Homo sapiens IYD, Iodotyrosine deiodinase 1

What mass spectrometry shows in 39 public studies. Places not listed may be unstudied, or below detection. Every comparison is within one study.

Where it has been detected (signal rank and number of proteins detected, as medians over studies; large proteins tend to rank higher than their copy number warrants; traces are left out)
- thyroid  #250 of 2200 (1 study)
- thyroid gland  #780 of 4000 (3 studies, 650 to 1200)
- kidney tubulointerstitium  #1800 of 6800 (1 study)
- kidney  #1800 of 5200 (2 studies, 1300 to 2200)
- jejunal enterocytes  #2000 of 6200 (1 study)
- hepatocytes  #1900 of 3800 (6 studies, 1400 to 2400)
- liver  #2200 of 4800 (14 studies, middle half 1900 to 2400)
- primary hepatocytes  #2400 of 5400 (2 studies, 2300 to 2600)
- jejunal mucosa  #2700 of 6400 (1 study)
- hepatocyte spheroids  #2200 of 3700 (1 study)
- kidney cortex  #2800 of 6200 (1 study)
- kidney tubules  #2900 of 5000 (1 study)
- LNCaP cells  #4300 of 8800 (1 study)
- intestinal organoid monolayers (Homo sapiens with microbial community)  #3700 of 6300 (1 study)
- SW1463 cells  #5600 of 8600 (1 study)

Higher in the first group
- day 11 of differentiation vs day 0 iPSCs, in human Ff-I01 iPSCs differentiated into hepatocyte-like cells in 2D culture: 2.7x (n=3)
- day 13 of differentiation vs day 0 iPSCs, in human Ff-I01 iPSCs differentiated into hepatocyte-like cells in 2D culture: 15x (n=3)
- day 17 of differentiation vs day 0 iPSCs, in human Ff-I01 iPSCs differentiated into hepatocyte-like cells in 2D culture: 95x (n=2)
- day 21 of differentiation vs day 0 iPSCs, in human Ff-I01 iPSCs differentiated into hepatocyte-like cells in 2D culture: 51x (n=3)
- apical-out suspension culture vs Matrigel culture, both in differentiation medium for 6 days, in human jejunal enteroids derived from adult stem cells: 16x (n=4)
- signet ring carcinoma cells vs non-cancerous epithelial cells, in laser-microdissected cells from formalin-fixed prostate tissue of a patient with signet ring cell carcinoma: quantified only in signet ring cells (n=3)

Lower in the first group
- interferon gamma (600 ng/ml, 48 h) vs DMSO vehicle control, in colorectal cancer patient-derived organoid cells expanded in culture: 1.9x (n=3)
- serum-free substitute vs fetal bovine serum at seeding, 2 weeks culture, in 3D spheroids of primary human hepatocytes: 1.7x (n=4)
- CAVIN1 knockdown vs non-targeting control siRNA, in human HT-29 colorectal adenocarcinoma cells: 1.8x (n=6)
- hepatocellular carcinoma tumor vs adjacent non-tumor tissue, in liver tissue from patients with hepatocellular carcinoma: 4.4x (n=124)
- hepatocellular carcinoma tumor vs matched adjacent non-tumor tissue, in liver tissue of hepatocellular carcinoma patients: 4.7x (n=8)
- squamous cell carcinoma vs adenocarcinoma, in early-stage non-small cell lung cancer tumours: 2x (n=32)
- large cell carcinoma vs adenocarcinoma, in early-stage non-small cell lung cancer tumours: 1.7x (n=22)
- large cell neuroendocrine carcinoma vs adenocarcinoma, in early-stage non-small cell lung cancer tumours: 2x (n=10)

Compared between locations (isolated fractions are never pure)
- hepatic stellate cells vs hepatocytes, in Homo sapiens: quantified only in Hepatocytes (n=3)
- liver sinusoidal endothelial cells vs hepatocytes, in Homo sapiens: quantified only in Hepatocytes (n=3)